== Triticum aestivum 14R2 (14-3-3 protein) [L0GED8] ==

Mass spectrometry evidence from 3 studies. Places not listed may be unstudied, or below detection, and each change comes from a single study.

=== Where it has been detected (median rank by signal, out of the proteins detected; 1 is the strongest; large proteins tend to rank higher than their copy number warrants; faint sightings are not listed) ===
* root — rank 23 of 6100 (1 study)
* leaf — rank 110 of 4100 (1 study)
* wheat flour — rank 120 of 1900 (1 study)
* yeast bread (Triticum aestivum with Saccharomyces cerevisiae) — rank 160 of 1400 (1 study)